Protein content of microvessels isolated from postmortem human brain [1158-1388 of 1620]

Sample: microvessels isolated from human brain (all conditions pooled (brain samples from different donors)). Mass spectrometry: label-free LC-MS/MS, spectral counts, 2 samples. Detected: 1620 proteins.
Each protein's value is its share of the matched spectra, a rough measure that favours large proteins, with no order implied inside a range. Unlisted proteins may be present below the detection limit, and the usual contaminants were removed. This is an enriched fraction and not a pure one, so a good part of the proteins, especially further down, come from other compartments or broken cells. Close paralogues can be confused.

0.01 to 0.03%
- ACAA2 – 3-ketoacyl-CoA thiolase, mitochondrial
- ACADM – Medium-chain specific acyl-CoA dehydrogenase, mitochondrial
- ACOT9 – Acyl-coenzyme A thioesterase 9, mitochondrial
- AFDN – Afadin
- AGPAT1 – 1-acyl-sn-glycerol-3-phosphate acyltransferase alpha
- AIFM1 – Apoptosis-inducing factor 1, mitochondrial
- ALDOC – Fructose-bisphosphate aldolase C
- AMPD2 – AMP deaminase 2
- API5 – Apoptosis inhibitor 5
- APRT – Adenine phosphoribosyltransferase
- ARFGEF1 – Brefeldin A-inhibited guanine nucleotide-exchange protein 1
- ARHGDIB – Rho GDP-dissociation inhibitor 2
- ARHGEF1 – Rho guanine nucleotide exchange factor 1
- ARL3 – ADP-ribosylation factor-like protein 3
- ARL8B – ADP-ribosylation factor-like protein 8B
- ATAD1 – Outer mitochondrial transmembrane helix translocase
- ATP5MF – ATP synthase F(0) complex subunit f, mitochondrial
- ATP5PF – ATP synthase peripheral stalk subunit F6, mitochondrial
- ATP6V1B1 – V-type proton ATPase subunit B, kidney isoform
- ATP6V1C1 – V-type proton ATPase subunit C 1
- BAIAP2 – BAR/IMD domain-containing adapter protein 2
- BCAP29 – B-cell receptor-associated protein 29
- BCKDHB – 2-oxoisovalerate dehydrogenase subunit beta, mitochondrial
- BDH1 – D-beta-hydroxybutyrate dehydrogenase, mitochondrial
- BZW1 – eIF5-mimic protein 2
- CAMK2G – Calcium/calmodulin-dependent protein kinase type II subunit gamma
- CAP2 – Adenylyl cyclase-associated protein 2
- CAPRIN1 – Caprin-1
- CD81 – CD81 antigen
- CDC42 – Cell division control protein 42 homolog
- CDC5L – Cell division cycle 5-like protein
- CDH13 – Cadherin-13
- CDH2 – Cadherin-2
- CDH5 – Cadherin-5
- CDK5 – Cyclin-dependent kinase 5
- CHCHD3 – MICOS complex subunit MIC19
- CHP1 – Calcineurin B homologous protein 1
- CHRD – Chordin
- CLDND1 – Claudin domain-containing protein 1
- CLIC1 – Chloride intracellular channel protein 1
- CLPTM1 – Putative lipid scramblase CLPTM1
- CLTA – Clathrin light chain A
- CLTB – Clathrin light chain B
- CMTR1 – Cap-specific mRNA (nucleoside-2'-O-)-methyltransferase 1
- COL3A1 – Collagen alpha-1(III) chain
- COL4A4 – Collagen alpha-4(IV) chain
- COL5A3 – Collagen alpha-3(V) chain
- COLGALT1 – Procollagen galactosyltransferase 1
- COPS7A – COP9 signalosome complex subunit 7a
- CPLX2 – Complexin-2
- CRAT – Carnitine O-acetyltransferase
- CTNNBL1 – Beta-catenin-like protein 1
- CTSG – Cathepsin G
- CTTN – Src substrate cortactin
- CYC1 – Cytochrome c1, heme protein, mitochondrial
- DAD1 – Dolichyl-diphosphooligosaccharide--protein glycosyltransferase subunit DAD1
- DBNL – Drebrin-like protein
- DCN – Decorin
- DCTN3 – Dynactin subunit 3
- DDX18 – ATP-dependent RNA helicase DDX18
- DERL1 – Derlin-1
- DHX38 – Pre-mRNA-splicing factor ATP-dependent RNA helicase PRP16
- DLG4 – Disks large homolog 4
- DNAJB11 – DnaJ homolog subfamily B member 11
- DNAJC11 – DnaJ homolog subfamily C member 11
- DSG2 – Desmoglein-2
- DTNA – Dystrobrevin alpha
- ECHS1 – Enoyl-CoA hydratase, mitochondrial
- ECI1 – Enoyl-CoA delta isomerase 1, mitochondrial
- EEF1D – Elongation factor 1-delta
- EFEMP1 – EGF-containing fibulin-like extracellular matrix protein 1
- EGFL7 – Epidermal growth factor-like protein 7
- EIF2S1 – Eukaryotic translation initiation factor 2 subunit 1
- EIF2S2 – Eukaryotic translation initiation factor 2 subunit 2
- EIF3B – Eukaryotic translation initiation factor 3 subunit B
- EIF3E – Eukaryotic translation initiation factor 3 subunit E
- EIF3M – Eukaryotic translation initiation factor 3 subunit M
- EIF4A3 – Eukaryotic initiation factor 4A-III
- ELAVL1 – ELAV-like protein 1
- ELOB – Elongin-B
- EMC3 – ER membrane protein complex subunit 3
- EMD – Emerin
- EPB41 – Protein 4.1
- EPM2AIP1 – EPM2A-interacting protein 1
- ERAP1 – Endoplasmic reticulum aminopeptidase 1
- ERP44 – Endoplasmic reticulum resident protein 44
- ETFB – Electron transfer flavoprotein subunit beta
- EXOC7 – Exocyst complex component 7
- FARP1 – FERM, ARHGEF and pleckstrin domain-containing protein 1
- FBL – rRNA 2'-O-methyltransferase fibrillarin
- FBLN7 – Fibulin-7
- FHL1 – Four and a half LIM domains protein 1
- FKBP8 – Peptidyl-prolyl cis-trans isomerase FKBP8
- FLII – Protein flightless-1 homolog
- FRYL – Protein furry homolog-like
- GALK1 – Galactokinase
- GDAP1 – Ganglioside-induced differentiation-associated protein 1
- GFUS – GDP-L-fucose synthase
- GGT1 – Glutathione hydrolase 1 proenzyme
- GIMAP4 – GTPase IMAP family member 4
- GIMAP7 – GTPase IMAP family member 7
- GMFB – Glia maturation factor beta
- GNAQ – Guanine nucleotide-binding protein G(q) subunit alpha
- GUCY1B1 – Guanylate cyclase soluble subunit beta-1
- HDGF – Hepatoma-derived growth factor
- HEPACAM – Hepatic and glial cell adhesion molecule
- HLA-C – HLA class I histocompatibility antigen, C alpha chain
- HLA-DRA – HLA class II histocompatibility antigen, DR alpha chain
- HOOK3 – Protein Hook homolog 3
- HS1BP3 – HCLS1-binding protein 3
- HSD11B1 – 11-beta-hydroxysteroid dehydrogenase 1
- HSD17B11 – Estradiol 17-beta-dehydrogenase 11
- HSPE1 – 10 kDa heat shock protein, mitochondrial
- ICAM1 – Intercellular adhesion molecule 1
- IFIT3 – Interferon-induced protein with tetratricopeptide repeats 3
- IFIT5 – Interferon-induced protein with tetratricopeptide repeats 5
- IPO7 – Importin-7
- IPO9 – Importin-9
- ITPR3 – Inositol 1,4,5-trisphosphate-gated calcium channel ITPR3
- KANK3 – KN motif and ankyrin repeat domain-containing protein 3
- KLC1 – Kinesin light chain 1
- KPNA6 – Importin subunit alpha-7
- LAP3 – Cytosol aminopeptidase
- LGI4 – Leucine-rich repeat LGI family member 4
- LRRC59 – Leucine-rich repeat-containing protein 59
- MAGI2 – Membrane-associated guanylate kinase, WW and PDZ domain-containing protein 2
- MAP2K1 – Dual specificity mitogen-activated protein kinase kinase 1
- MAP2K2 – Dual specificity mitogen-activated protein kinase kinase 2
- MAPK1 – Mitogen-activated protein kinase 1
- MCF2L – Guanine nucleotide exchange factor DBS
- MRE11 – Double-strand break repair protein MRE11
- MTCH2 – Mitochondrial carrier homolog 2
- MTOR – Serine/threonine-protein kinase mTOR
- NDUFA10 – NADH dehydrogenase [ubiquinone] 1 alpha subcomplex subunit 10, mitochondrial
- NDUFA4 – Cytochrome c oxidase subunit NDUFA4
- NDUFAF2 – NADH dehydrogenase [ubiquinone] 1 alpha subcomplex assembly factor 2
- NDUFB11 – NADH dehydrogenase [ubiquinone] 1 beta subcomplex subunit 11, mitochondrial
- NIT1 – Deaminated glutathione amidase
- NRM – Nurim
- NUCB1 – Nucleobindin-1
- NUDT5 – ADP-sugar pyrophosphatase
- NUP155 – Nuclear pore complex protein Nup155
- NUP210 – Nuclear pore membrane glycoprotein 210
- OGFR – Opioid growth factor receptor
- OPTN – Optineurin
- OSBPL8 – Oxysterol-binding protein-related protein 8
- PALMD – Palmdelphin
- PC – Pyruvate carboxylase, mitochondrial
- PCCB – Propionyl-CoA carboxylase beta chain, mitochondrial
- PDCD10 – Programmed cell death protein 10
- PIP4K2A – Phosphatidylinositol 5-phosphate 4-kinase type-2 alpha
- PKP4 – Plakophilin-4
- PNN – Pinin
- PNPLA6 – Patatin-like phospholipase domain-containing protein 6
- POLR2A – DNA-directed RNA polymerase II subunit RPB1
- PPP1R12A – Protein phosphatase 1 regulatory subunit 12A
- PPT1 – Palmitoyl-protein thioesterase 1
- PRKAR1A – cAMP-dependent protein kinase type I-alpha regulatory subunit
- PRKCE – Protein kinase C epsilon type
- PRPF38A – Pre-mRNA-splicing factor 38A
- PRSS23 – Serine protease 23
- PSMD8 – 26S proteasome non-ATPase regulatory subunit 8
- PTEN – Phosphatidylinositol 3,4,5-trisphosphate 3-phosphatase and dual-specificity protein phosphatase PTEN
- PTGES3 – Prostaglandin E synthase 3
- PTN – Pleiotrophin
- RAB21 – Ras-related protein Rab-21
- RAB3GAP2 – Rab3 GTPase-activating protein non-catalytic subunit
- RABL6 – Rab-like protein 6
- RBM14 – RNA-binding protein 14
- RBM39 – RNA-binding protein 39
- RBMX – RNA-binding motif protein, X chromosome
- RCN2 – Reticulocalbin-2
- RPL22 – Large ribosomal subunit protein eL22
- RPL24 – Large ribosomal subunit protein eL24
- RPL35A – Large ribosomal subunit protein eL33
- RPL8 – Large ribosomal subunit protein uL2
- RPS7 – Small ribosomal subunit protein eS7
- RRAGC – Ras-related GTP-binding protein C
- RRP12 – RRP12-like protein
- RSF1 – Remodeling and spacing factor 1
- RUFY3 – Protein RUFY3
- SACM1L – Phosphatidylinositol-3-phosphatase SAC1
- SAE1 – SUMO-activating enzyme subunit 1
- SEC11A – Signal peptidase complex catalytic subunit SEC11A
- SEC61B – Protein transport protein Sec61 subunit beta
- SEL1L – Protein sel-1 homolog 1
- SEPTIN3 – Neuronal-specific septin-3
- SERPINA1 – Alpha-1-antitrypsin
- SKIC3 – Superkiller complex protein 3
- SMARCD3 – SWI/SNF-related matrix-associated actin-dependent regulator of chromatin subfamily D member 3
- SMS – Spermine synthase
- SRGAP2 – SLIT-ROBO Rho GTPase-activating protein 2
- SRP14 – Signal recognition particle 14 kDa protein
- SSR1 – Translocon-associated protein subunit alpha
- SSRP1 – FACT complex subunit SSRP1
- ST13P4 – Putative protein FAM10A4
- STIM1 – Stromal interaction molecule 1
- STK24 – Serine/threonine-protein kinase 24
- STRAP – Serine-threonine kinase receptor-associated protein
- STT3B – Dolichyl-diphosphooligosaccharide--protein glycosyltransferase subunit STT3B
- STX12 – Syntaxin-12
- SUCLG2 – Succinate--CoA ligase [GDP-forming] subunit beta, mitochondrial
- SV2A – Synaptic vesicle glycoprotein 2A
- SV2B – Synaptic vesicle glycoprotein 2B
- TALDO1 – Transaldolase
- TAPBP – Tapasin
- TARDBP – TAR DNA-binding protein 43
- TBC1D15 – TBC1 domain family member 15
- TBCD – Tubulin-specific chaperone D
- THEM6 – Protein THEM6
- TM9SF4 – Transmembrane 9 superfamily member 4
- TMEM245 – Transmembrane protein 245
- TOP1 – DNA topoisomerase 1
- TOR1A – Torsin-1A
- TPPP – Tubulin polymerization-promoting protein
- TRAP1 – Heat shock protein 75 kDa, mitochondrial
- TRIOBP – TRIO and F-actin-binding protein
- TUBB6 – Tubulin beta-6 chain
- TXNIP – Thioredoxin-interacting protein
- U2SURP – U2 snRNP-associated SURP motif-containing protein
- UBA6 – Ubiquitin-like modifier-activating enzyme 6
- UBE2M – NEDD8-conjugating enzyme Ubc12
- UBE2N – Ubiquitin-conjugating enzyme E2 N
- UNC45A – Protein unc-45 homolog A
- UQCRFS1P1 – Putative cytochrome b-c1 complex subunit Rieske-like protein 1
- VPS13C – Intermembrane lipid transfer protein VPS13C
- VPS28 – Vacuolar protein sorting-associated protein 28 homolog
- WASHC5 – WASH complex subunit 5
- ZC3HAV1 – Zinc finger CCCH-type antiviral protein 1
- ZNF512 – Zinc finger protein 512
- ZNF638 – Zinc finger protein 638